# 7,12-Diketolithocholic acid

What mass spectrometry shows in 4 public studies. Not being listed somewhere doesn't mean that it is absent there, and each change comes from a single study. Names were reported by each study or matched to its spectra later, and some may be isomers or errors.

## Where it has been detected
* colon contents (Mus musculus) | 1 study
* feces (Mus musculus) | 1 study
* cecal contents (Mus musculus) | 1 study
* feces (microbial community with Homo sapiens) | 1 study

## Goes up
* caecal contents of adult male conventional C57BL/6J mice | restraint stress (collected 45 min later) vs naive | 4.9-fold (n=7)

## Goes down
* stool of people with primary Clostridioides difficile infection | week 4 vs week 1 after diagnosis | 3.9-fold (n=36)